Title: Mlf, Myeloid leukemia factor, Drosophila melanogaster [Q9NKV0]

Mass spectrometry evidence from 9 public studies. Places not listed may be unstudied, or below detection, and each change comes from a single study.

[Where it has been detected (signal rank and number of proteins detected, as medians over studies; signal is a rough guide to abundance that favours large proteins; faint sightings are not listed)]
* testis; #1800 of 5700 (1 study)
* S2R+ cells; #1900 of 4200 (1 study)
* larva; #3400 of 5000 (1 study)
* prepupa; #4100 of 6900 (1 study)

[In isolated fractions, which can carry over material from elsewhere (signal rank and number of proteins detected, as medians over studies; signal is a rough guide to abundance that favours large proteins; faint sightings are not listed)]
* Kc167 cells, nucleus; #1100 of 3600 (1 study)

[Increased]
* POLγ exonuclease-deficient mtDNA mutator vs tamas wild-type control, in fat body of third instar Drosophila melanogaster larvae: 1.9× (n=4)
* POLγ exonuclease-deficient mtDNA mutator vs tamas wild-type control, in whole third instar Drosophila melanogaster larvae: 3.5× (n=4)

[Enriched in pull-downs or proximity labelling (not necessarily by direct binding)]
* meta-loop anchor L34_A39 DNA vs control DNA pull-down, in DNA pull-downs of in vitro assembled chromatin from Drosophila melanogaster embryo extract incubated with adult head nuclear extract: 2.1× (n=3)
* anti-BRP immunoprecipitation vs IgG control, in immunoprecipitates from synaptosome preparations of adult Drosophila melanogaster heads: 11× (n=4)
* Nanos-GFP pull-down vs GFP alone, in anti-GFP pull-downs from ovaries of transgenic Drosophila melanogaster flies: 11× (n=3)

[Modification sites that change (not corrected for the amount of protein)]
* K368 SUMOylation (diGly remnant on lysine) (Q9NKV0): 6xHis-SUMO-TR pull-down vs wild-type control pull-down, in ovaries of adult Drosophila melanogaster, Ni-affinity purified and K-GG enriched: 2.2× higher (n=3)